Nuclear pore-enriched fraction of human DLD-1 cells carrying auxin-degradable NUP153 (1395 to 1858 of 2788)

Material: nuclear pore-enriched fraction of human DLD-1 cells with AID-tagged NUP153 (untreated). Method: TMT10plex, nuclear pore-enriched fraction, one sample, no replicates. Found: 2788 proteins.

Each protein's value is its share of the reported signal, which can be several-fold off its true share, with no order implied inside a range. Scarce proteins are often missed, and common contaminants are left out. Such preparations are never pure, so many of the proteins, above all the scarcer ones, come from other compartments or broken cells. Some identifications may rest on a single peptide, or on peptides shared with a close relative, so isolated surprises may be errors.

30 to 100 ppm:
ABCF2; ABI2: annotated in: cytoplasm and nucleus; ACTN1: annotated in: cytoplasm and cytoskeleton; AGAP1: annotated in: cytoplasm; AGRN: annotated in: secreted and extracellular space; ALKBH5: annotated in: nucleus; ANAPC7: annotated in: cytoplasm and cytoskeleton; ANLN: annotated in: nucleus and cytoplasm; AP3D1: annotated in: cytoplasm and Golgi; APOBEC3C: annotated in: nucleus and cytoplasm; APTX: annotated in: nucleus and nucleoplasm; ARCN1: annotated in: cytoplasm and Golgi; ARHGAP21: annotated in: Golgi and cell junction; ARHGEF7: annotated in: cell junction and focal adhesion.
ARPC5L: annotated in: cytoplasm and cytoskeleton; ASAP1: annotated in: cytoplasm and membrane; ASF1A: annotated in: nucleus and chromosome; ASXL2: annotated in: nucleus; BABAM2: annotated in: cytoplasm and nucleus; BANP: annotated in: nucleus and cytoplasm; BAZ2A: annotated in: nucleus and nucleolus; BCCIP: annotated in: nucleus and cytoplasm; BCL7C; BCLAF3: annotated in: mitochondrion; BCOR: annotated in: nucleus; BEND3: annotated in: nucleus and nucleolus; BMI1: annotated in: nucleus and cytoplasm; BMP2K: annotated in: nucleus.
BRCC3: annotated in: nucleus and cytoplasm; BRMS1: annotated in: nucleus and cytoplasm; BRPF3: annotated in: nucleus; BUD31: annotated in: nucleus; BYSL: annotated in: cytoplasm and nucleus; C1orf226; C2orf49: annotated in: nucleus; CBLL1: annotated in: nucleus and nucleoplasm; CCT6A: annotated in: cytoplasm; CDC16: annotated in: cytoplasm and cytoskeleton; CDC42BPG: annotated in: cytoplasm; CDCA8: annotated in: nucleus and nucleolus; CDK13: annotated in: nucleus; CDKN2AIP: annotated in: nucleus and nucleoplasm.
CDYL: annotated in: nucleus and chromosome; CEBPB: annotated in: nucleus and cytoplasm; CEMIP2: annotated in: cell membrane; CEP120: annotated in: cytoplasm and cytoskeleton; CEP135: annotated in: cytoplasm and cytoskeleton; CEP57: annotated in: nucleus and cytoplasm; CEP68: annotated in: cytoplasm and cytoskeleton; CLASRP: annotated in: nucleus; CLK3: annotated in: nucleus and cytoplasm; CLTB: annotated in: cytoplasmic vesicle membrane and membrane; CLU: annotated in: secreted and cytoplasm; CMSS1; CNNM3: annotated in: cell membrane; COLGALT1: annotated in: endoplasmic reticulum.
COPB2: annotated in: cytoplasm and cytosol; CORO7: annotated in: Golgi and cytoplasmic vesicle; CREBBP: annotated in: cytoplasm and nucleus; CRYZL1: annotated in: early endosome; CSTF2: annotated in: nucleus; CTSL: annotated in: lysosome and apical cell membrane; CUL4A; CWC25: annotated in: nucleus; CYCS: annotated in: mitochondrion; DARS2: annotated in: mitochondrion; DCAF7: annotated in: cytoplasm and nucleus; DHX33: annotated in: nucleus and nucleolus; DHX38: annotated in: nucleus; DHX8: annotated in: nucleus.
DIS3: annotated in: cytoplasm and nucleus; DNAJB11: annotated in: endoplasmic reticulum; DSC2: annotated in: cell membrane and cell junction; DTD1: annotated in: nucleus and cytoplasm; DYNC1LI2: annotated in: cytoplasm and cytoskeleton; DYRK1A: annotated in: nucleus; EEFSEC: annotated in: cytoplasm and nucleus; EIF3G: annotated in: cytoplasm and nucleus; EIF4A1: annotated in: cytoplasm and perinuclear region; EIF6: annotated in: cytoplasm and nucleus; ELOC: annotated in: nucleus; EPHA2: annotated in: cell membrane and cell projection; EPS15L1: annotated in: cell membrane and nucleus; EPS8L3: annotated in: cytoplasm.
ERBIN: annotated in: cell junction and hemidesmosome; EXOSC4: annotated in: cytoplasm and nucleus; EXOSC6: annotated in: cytoplasm and nucleus; FAM133B; FAM76B: annotated in: nucleus; FAM98A; FAM98B: annotated in: nucleus and cytoplasm; FBXO11: annotated in: nucleus and chromosome; FCHO2: annotated in: membrane and clathrin-coated pit; FGD6: annotated in: cytoplasm and cytoskeleton; FKBP15: annotated in: cytoplasm and cell projection; FNBP1L: annotated in: cytoplasm and cytoskeleton; FOCAD: annotated in: cell junction and focal adhesion; FSAF1: annotated in: chromosome and nucleus.
GATAD1: annotated in: nucleus; GATD1: annotated in: secreted and early endosome; GCN1: annotated in: cytoplasm; GEMIN5: annotated in: nucleus and nucleoplasm; GFPT1; GLE1: annotated in: nucleus and cytoplasm; GLIPR2: annotated in: Golgi; GNL2: annotated in: nucleus and nucleolus; GPC1: annotated in: cell membrane and endosome; GPI: annotated in: cytoplasm and secreted; GRHL1: annotated in: nucleus; GRHL3: annotated in: nucleus; GSN: annotated in: cytoplasm and cytoskeleton; GTF2H4: annotated in: nucleus.
GTPBP2; GTPBP4: annotated in: nucleus and nucleolus; HDGF: annotated in: nucleus and cytoplasm; HDGFL2: annotated in: nucleus and cytoplasm; HELZ2: annotated in: cytoplasm; HIRIP3: annotated in: nucleus; HMGN2: annotated in: nucleus and cytoplasm; HTATSF1: annotated in: nucleus and chromosome; HUWE1: annotated in: cytoplasm and nucleus; HYOU1: annotated in: endoplasmic reticulum; IGF2BP3: annotated in: nucleus and cytoplasm; ILK: annotated in: cell junction and focal adhesion; INCENP: annotated in: nucleus and chromosome; ING5: annotated in: nucleus and chromosome.
INTS12: annotated in: nucleus; IRS1: annotated in: cytoplasm and nucleus; ISY1: annotated in: nucleus; ITPR2: annotated in: endoplasmic reticulum and cytoplasmic vesicle; KANSL2: annotated in: nucleus and mitochondrion; KANSL3: annotated in: nucleus and mitochondrion; KAT2B: annotated in: nucleus and cytoplasm; KAT8: annotated in: nucleus and chromosome; KDM5B: annotated in: nucleus; KLC4: annotated in: cytoplasm and cytoskeleton; KLHL7: annotated in: nucleus and cytoplasm; KMT2B: annotated in: nucleus; LAMB1: annotated in: secreted and extracellular space; LGMN: annotated in: lysosome.
LIG1: annotated in: nucleus; LIMCH1: annotated in: cytoplasm and cytoskeleton; LRCH4: annotated in: cell membrane; LRIF1: annotated in: chromosome and nucleus; LRRFIP2; MACROH2A1: annotated in: nucleus and chromosome; MAP4K3; MAPRE1: annotated in: cytoplasm and cytoskeleton; MARK3: annotated in: cell membrane and cell projection; MBD3: annotated in: nucleus and chromosome; MECR: annotated in: mitochondrion and cytoplasm; MED24: annotated in: nucleus; MED8: annotated in: nucleus; MISP3.
MORF4L2: annotated in: nucleus; MRGBP: annotated in: nucleus; MRM3: annotated in: mitochondrion; MRRF: annotated in: mitochondrion; MRTO4: annotated in: nucleus and nucleolus; MSL1: annotated in: nucleus and nucleoplasm; MTF2: annotated in: nucleus; MTHFD1L: annotated in: mitochondrion; MTMR10; MUC13: annotated in: cell membrane and apical cell membrane; MYADM: annotated in: membrane; NACA; NCBP2: annotated in: nucleus and cytoplasm; NCOA6: annotated in: nucleus.
NCOR1: annotated in: nucleus; NCOR2: annotated in: nucleus; NDUFV1: annotated in: mitochondrion; NEDD1: annotated in: cytoplasm and cytoskeleton; NF1: annotated in: nucleus and nucleolus; NHERF1: annotated in: cytoplasm and apical cell membrane; NIBAN2: annotated in: cytoplasm and cytosol; NKAP: annotated in: nucleus; NPNT: annotated in: secreted and extracellular space; NR2C2: annotated in: nucleus; NSMCE3: annotated in: cytoplasm and nucleus; NUDT21: annotated in: nucleus and cytoplasm; NUSAP1: annotated in: cytoplasm and nucleus; NXT1: annotated in: nucleus and cytoplasm.
OGT: annotated in: nucleus and cytoplasm; ORC1: annotated in: nucleus; P4HB: annotated in: endoplasmic reticulum and melanosome; PABPC4: annotated in: cytoplasm; PACSIN3: annotated in: cytoplasm and cell membrane; PAPOLA: annotated in: cytoplasm and nucleus; PAPOLG: annotated in: nucleus; PAPSS2; PARD3B: annotated in: endomembrane system and cell junction; PARP14: annotated in: nucleus and cytoplasm; PARP9: annotated in: cytoplasm and cytosol; PDIA4: annotated in: endoplasmic reticulum and melanosome; PELP1: annotated in: nucleus and nucleolus; PGD: annotated in: cytoplasm.
PHF12: annotated in: nucleus; PHLDB1; PLOD3: annotated in: rough endoplasmic reticulum and endoplasmic reticulum; POLD3: annotated in: cytoplasm and nucleus; POLE3: annotated in: nucleus; POLR2F: annotated in: nucleus and nucleolus; PPAN: annotated in: nucleus and nucleolus; PPP1CC: annotated in: cytoplasm and nucleus; PRKCI: annotated in: cytoplasm and membrane; PRKRIP1: annotated in: nucleus and nucleolus; PRNP: annotated in: cell membrane and Golgi; PRPS2; PRR12: annotated in: nucleus and postsynaptic density; PSMA3: annotated in: cytoplasm and nucleus.
PSMA4: annotated in: cytoplasm and nucleus; PSMA6: annotated in: cytoplasm and nucleus; PSMC3: annotated in: cytoplasm and nucleus; PSMD1; PTPN6: annotated in: cytoplasm and nucleus; PTPRU: annotated in: cell junction and cell membrane; PYM1: annotated in: cytoplasm and nucleus; QSOX1: annotated in: Golgi and secreted; RB1: annotated in: nucleus and cytoplasm; RERE: annotated in: nucleus; REXO4: annotated in: nucleus and nucleolus; RFX1: annotated in: nucleus; RLF: annotated in: nucleus; RNF169: annotated in: chromosome and nucleus.
RPL15: annotated in: cytoplasm; RPL17: annotated in: cytoplasm; RPL18: annotated in: cytoplasm and cytosol; RPL22: annotated in: cytoplasm; RPL30: annotated in: cytoplasm; RPL31: annotated in: cytoplasm; RPS13: annotated in: cytoplasm and nucleus; RPS16: annotated in: cytoplasm and nucleus; RPS18: annotated in: cytoplasm; RPS20: annotated in: cytoplasm; RSRC1: annotated in: nucleus and cytoplasm; RTF2: annotated in: chromosome; SAP30BP: annotated in: nucleus; SBF1: annotated in: cytoplasm and perinuclear region.
SCAF1: annotated in: nucleus; SCAF4: annotated in: nucleus; SEC16A: annotated in: endoplasmic reticulum and Golgi; SEMA3B: annotated in: secreted and endoplasmic reticulum; SETD3: annotated in: cytoplasm and nucleus; SETDB1: annotated in: nucleus and cytoplasm; SF3A2: annotated in: nucleus; SHCBP1: annotated in: midbody and cytoplasm; SHMT1: annotated in: cytoplasm; SHOC2: annotated in: cytoplasm and nucleus; SHROOM2: annotated in: apical cell membrane and cell junction; SHTN1: annotated in: perikaryon and cell projection; SIN3B: annotated in: nucleus; SIRT6: annotated in: nucleus and chromosome.
SLU7: annotated in: nucleus and cytoplasm; SNIP1: annotated in: nucleus; SNTB1: annotated in: cell membrane and sarcolemma; SNTB2: annotated in: membrane and cytoplasmic vesicle; SNX9: annotated in: cytoplasmic vesicle membrane and cell membrane; SP1: annotated in: nucleus and cytoplasm; SPATS2: annotated in: cytoplasm; SPIN1: annotated in: nucleus and nucleolus; SQSTM1: annotated in: cytoplasmic vesicle and autophagosome; SRGAP1; SRP14: annotated in: cytoplasm; SS18: annotated in: nucleus; SSB: annotated in: nucleus; STAU1: annotated in: cytoplasm and rough endoplasmic reticulum.
SUN2: annotated in: nucleus and endosome membrane; SUPT4H1: annotated in: nucleus; SUPV3L1: annotated in: nucleus and mitochondrion; SYT7: annotated in: cell membrane and presynaptic cell membrane; TAF10: annotated in: nucleus; TAF9B: annotated in: nucleus; TARDBP: annotated in: nucleus and cytoplasm; TBP: annotated in: nucleus; TDRD3: annotated in: cytoplasm and nucleus; TGFBI: annotated in: secreted and extracellular space; THBS1: annotated in: secreted and cell surface; TIMP3: annotated in: secreted and extracellular space; TMEM201: annotated in: nucleus and cytoplasm; TMEM237: annotated in: membrane and cell projection.
TNC: annotated in: secreted and extracellular space; TOP3B; TP53: annotated in: cytoplasm and nucleus; TPI1: annotated in: cytoplasm; TPRN: annotated in: cell projection and stereocilium; TRIM26: annotated in: cytoplasm and nucleus; TRIM56: annotated in: cytoplasm; TTF2: annotated in: cytoplasm and nucleus; TUBG1: annotated in: cytoplasm and cytoskeleton; TWF2: annotated in: cytoplasm and cytoskeleton; UBA1: annotated in: cytoplasm and mitochondrion; UPF3B: annotated in: nucleus and cytoplasm; USF2: annotated in: nucleus; WDR12: annotated in: nucleus and nucleolus.
WDR24: annotated in: lysosome; WDR74: annotated in: nucleus and nucleolus; WIPF2: annotated in: cytoplasm and cytoskeleton; YEATS4: annotated in: nucleus; YTHDC1: annotated in: nucleus; YWHAQ: annotated in: cytoplasm; ZCCHC8: annotated in: nucleus and nucleoplasm; ZNF143: annotated in: nucleus; ZNF148: annotated in: nucleus; ZNF451: annotated in: nucleus and pml body; ZNF516: annotated in: nucleus; ZNF608; ZRANB2: annotated in: nucleus; ZZZ3: annotated in: nucleus.

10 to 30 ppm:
ACTBL2: annotated in: cytoplasm and cytoskeleton; ACTR6: annotated in: cytoplasm and cytoskeleton; AGO1: annotated in: cytoplasm and p-body; AMOTL2: annotated in: recycling endosome and cytoplasm; AP1G1: annotated in: Golgi and cytoplasmic vesicle; ARHGAP10: annotated in: cytoplasm and perinuclear region; ARPC4: annotated in: cytoplasm and cytoskeleton; ATP6V0A1: annotated in: cytoplasmic vesicle and clathrin-coated vesicle membrane; AVEN: annotated in: endomembrane system; BAZ2B: annotated in: nucleus.
BCAS2: annotated in: nucleus and nucleolus; BLM: annotated in: nucleus; BRAP: annotated in: cytoplasm; CAMSAP1: annotated in: cytoplasm and cytoskeleton; CAP1: annotated in: cell membrane; CBFB: annotated in: nucleus; CCAR2: annotated in: nucleus and cytoplasm; CCDC47: annotated in: endoplasmic reticulum and rough endoplasmic reticulum membrane; CCNT2: annotated in: cytoplasm and perinuclear region; CCT5: annotated in: cytoplasm and cytoskeleton.
CDK19: annotated in: cytoplasm and perinuclear region; CHCHD3: annotated in: mitochondrion and cytoplasm; CHD1L: annotated in: nucleus and chromosome; CHD6: annotated in: nucleus and nucleoplasm; CHTOP: annotated in: nucleus and nucleolus; CLIC1: annotated in: nucleus and cytoplasm; CNP: annotated in: membrane and melanosome; COPB1: annotated in: cytoplasm and Golgi; CPVL; CS: annotated in: mitochondrion.
CSDE1: annotated in: cytoplasm and stress granule; CSNK2B: annotated in: nucleus; CTNNBL1: annotated in: nucleus and cytoplasm; CTSV: annotated in: lysosome; CWF19L1; DAPK3: annotated in: nucleus and pml body; DBT: annotated in: mitochondrion; DCTN4: annotated in: cytoplasm and cytoskeleton; DHX29: annotated in: cytoplasm; DHX37: annotated in: nucleus and nucleolus.
DLST: annotated in: mitochondrion and nucleus; DNAJC9: annotated in: nucleus and cytoplasm; DNMT3A: annotated in: nucleus and chromosome; EFR3A: annotated in: cell membrane and cytoplasm; EIF4H: annotated in: cytoplasm and perinuclear region; ELOB: annotated in: nucleus; FAM83G: annotated in: cytoplasm and cytosol; FAM91A1: annotated in: Golgi and cytoplasmic vesicle; FBXO30; FBXO38: annotated in: cytoplasm and cytosol.
FOSL2: annotated in: nucleus; FOXK2: annotated in: nucleus and cytoplasm; GIT1: annotated in: cytoplasm and synapse; GOT2: annotated in: mitochondrion and cell membrane; GTF2E1: annotated in: nucleus; HDAC3: annotated in: nucleus and chromosome; HDGFL3: annotated in: nucleus; HS2ST1: annotated in: Golgi; IGF2BP2: annotated in: nucleus and cytoplasm; IGF2R: annotated in: Golgi and endosome membrane.
INO80C: annotated in: nucleus; INO80E: annotated in: nucleus; ITGB1: annotated in: cell membrane and cell projection; KAT5: annotated in: nucleus and chromosome; KCTD10: annotated in: nucleus; KCTD3: annotated in: cell membrane; KLC2: annotated in: cytoplasm and cytoskeleton; KLF5: annotated in: nucleus; KPNA4: annotated in: cytoplasm and nucleus; LAMC1: annotated in: secreted and extracellular space.
LIMS1: annotated in: cell junction and focal adhesion; LLGL1: annotated in: early endosome membrane and Golgi; LRCH1: annotated in: cytoplasm; LUC7L; MED19: annotated in: nucleus; MLF2: annotated in: cytoplasm and nucleus; MMTAG2; MSL2: annotated in: nucleus and chromosome; MYCBP2: annotated in: nucleus and cell projection; NEDD8: annotated in: nucleus.
NFIX: annotated in: nucleus; NFYC: annotated in: nucleus; NGDN: annotated in: nucleus and nucleolus; NHP2: annotated in: nucleus and nucleolus; NKIRAS2: annotated in: cytoplasm; NLE1: annotated in: nucleus and nucleolus; NMNAT1: annotated in: nucleus; OAS3: annotated in: cytoplasm and nucleus; OGDH: annotated in: mitochondrion and nucleus; PALLD: annotated in: cytoplasm and cytoskeleton.
PARD6B: annotated in: cytoplasm and cell membrane; PAWR: annotated in: cytoplasm and nucleus; PCBP2: annotated in: nucleus and cytoplasm; PDCD6IP: annotated in: cytoplasm and cytosol; PDIA6: annotated in: endoplasmic reticulum and cell membrane; PHB1: annotated in: mitochondrion and nucleus; PHB2: annotated in: mitochondrion and cytoplasm; PHC1: annotated in: nucleus; PHF1: annotated in: nucleus and cytoplasm; PHF19: annotated in: nucleus.
PHF20: annotated in: nucleus; PHF21A: annotated in: nucleus; PIBF1: annotated in: cytoplasm and cytoskeleton; PIP5K1A: annotated in: cell membrane and cytoplasm; PLXNB2: annotated in: cell membrane; POLR2H: annotated in: nucleus and nucleolus; PPFIBP2; PPIP5K2: annotated in: cytoplasm and cytosol; PRKCSH: annotated in: endoplasmic reticulum; PRMT1: annotated in: nucleus and nucleoplasm.
PSAT1; PSMA2: annotated in: cytoplasm and nucleus; PSMB1: annotated in: cytoplasm and nucleus; PSMB6: annotated in: cytoplasm and nucleus; PSMD2; PSMD7; RAB1A: annotated in: Golgi and endoplasmic reticulum; RAD51AP1: annotated in: chromosome and nucleus; RBMX2: annotated in: nucleus; RFC5: annotated in: nucleus.
RPF2: annotated in: nucleus and nucleolus; RPL37A: annotated in: cytoplasm; RPRD2; RPS21: annotated in: cytoplasm and cytosol; RPS28: annotated in: cytoplasm and cytosol; RTN4R: annotated in: cell membrane and membrane raft; SAMM50: annotated in: mitochondrion and cytoplasm; SART3: annotated in: nucleus and nucleoplasm; SATB2: annotated in: nucleus; SENP2: annotated in: nucleus and nuclear pore complex.
SGF29: annotated in: nucleus; SLC25A5: annotated in: mitochondrion and membrane; SLX4: annotated in: nucleus; SMN1: annotated in: nucleus and gem; SP3: annotated in: nucleus and pml body; SPAST: annotated in: membrane and endoplasmic reticulum; STT3B: annotated in: endoplasmic reticulum; TDP1: annotated in: nucleus and cytoplasm; THAP11: annotated in: nucleus and cytoplasm; TP53BP2: annotated in: cytoplasm and perinuclear region.
TPT1: annotated in: cytoplasm; TRMT61A: annotated in: nucleus; TUBGCP3: annotated in: cytoplasm and cytoskeleton; UBAP2: annotated in: nucleus and chromosome; UBR4: annotated in: cytoplasm and cytoskeleton; URB2: annotated in: nucleus and nucleolus; URI1: annotated in: nucleus and cytoplasm; USP10: annotated in: cytoplasm and nucleus; USP16: annotated in: nucleus and cytoplasm; VRK3: annotated in: nucleus and cytoplasm.
WDR55: annotated in: nucleus and nucleolus; WDR6: annotated in: cytoplasm; WDR70; ZBTB33: annotated in: nucleus and cytoplasm; ZNF280D: annotated in: nucleus; ZNF644: annotated in: nucleus.